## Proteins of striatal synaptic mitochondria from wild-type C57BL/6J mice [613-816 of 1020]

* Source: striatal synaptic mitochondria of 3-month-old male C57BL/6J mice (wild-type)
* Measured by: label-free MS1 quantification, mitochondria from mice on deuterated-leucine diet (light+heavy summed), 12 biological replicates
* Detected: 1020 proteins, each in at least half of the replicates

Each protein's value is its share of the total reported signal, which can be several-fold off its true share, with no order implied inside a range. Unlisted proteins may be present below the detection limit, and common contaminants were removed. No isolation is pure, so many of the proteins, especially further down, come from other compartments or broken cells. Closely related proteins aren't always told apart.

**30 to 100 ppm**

* Acads
* Acsf3
* Acsl1
* Acss1
* Actr2
* Ahcyl1
* Akr7a2
* Aldh18a1
* Aldh9a1
* Ank2
* Anxa5
* Ap3d1
* Arpc3
* Atp1b2
* Atp5if1
* Atp6v1d
* Ca2
* Calb2
* Camk2d
* Camk2g
* Cap2
* Cct8
* Cdc42
* Cfl2
* Clpb
* Cmpk1
* Cndp2
* Coa3
* Coa7
* Cops3
* Cox7a2l
* Cyrib
* Dbi
* Dctn1
* Dctn2
* Dhrs1
* Dnaja3
* Dpp6
* Elmod1
* Fasn
* Fkbp1a
* Fkbp8
* Flot1
* Flot2
* Gatb
* Gnai1
* Gnai2
* Gng2
* Gng7
* Gsr
* Gstk1
* Gstz1
* Guf1
* Hebp1
* Hmcn1
* Hpca
* Hsd17b8
* Hspa12a
* Htra2
* Iqsec1
* Itsn1
* Kif2a
* Kif5c
* L2hgdh
* Lamp1
* Lancl1
* Lap3
* Lasp1
* Macrod1
* Madd
* Map1b
* Marchf5
* Mff
* Mrpl39
* Myh10
* Napa
* Nckap1
* Ndufaf5
* Ndufaf7
* Ndufb11
* Nipsnap3b
* Nit2
* Nln
* Nlrx1
* Nubpl
* Otub1
* Pafah1b1
* Pde10a
* Phf24
* Phyhip
* Ppp1ca
* Ppp1cc
* Ppp1r1b
* Prkcg
* Ptges3
* Rab10
* Rab35
* Rab6a
* Rars2
* Rexo2
* Rmdn1
* Rmdn3
* Rtn4
* Rufy3
* Sars2
* Scamp1
* Scg2
* Sco1
* Sh3gl3
* Sirt5
* Slc25a20
* Slc25a51
* Srcin1
* Stx1a
* Stxbp2
* Supv3l1
* Tamm41
* Timm10
* Timm10b
* Timm8a1
* Tpt1
* Tsfm
* Ube2n
* Ubr1
* Uqcc1
* Wdr37

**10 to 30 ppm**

* Abi2
* Acat2
* Acp6
* Add1
* Ahcy
* Asrgl1
* Atp6v0c
* Baiap2
* Bcat2
* Bckdha
* Bckdhb
* Cadm2
* Cadm3
* Cars2
* Cd81
* Cops4
* Coq8a
* Dbnl
* Ddah1
* Dnpep
* Ech1
* Epb41l1
* Fth1
* Gcat
* Gja1
* Gnb5
* Gpx1
* Gstm1
* Homer1
* Hsdl2
* Isca1
* Lyplal1
* Mcat
* Mlycd
* Mrpl2
* Mrps30
* Mtfr1l
* Mtpn
* Ndrg2
* Ndrg4
* Nit1
* Pcbp1
* Pdk1
* Pgam5
* Pgm1
* Pgs1
* Pip4k2a
* Pip4k2b
* Pip5k1c
* Pisd
* Pnpt1
* Ppp1cb
* Ppp1r7
* Ppt1
* Prkar2b
* Psma4
* Psma5
* Ptges2
* Qrsl1
* Rab1b
* Ranbp1
* Rasal1
* Rogdi
* Scamp5
* Sirpa
* Sirt2
* Slc8a2
* Sqor
* Timm22
* Timm8b
* Tln2
* Tollip
* Tomm40l
* Tpm3
* Tprg1l
* Ube2m
* Uqcc2
* Ykt6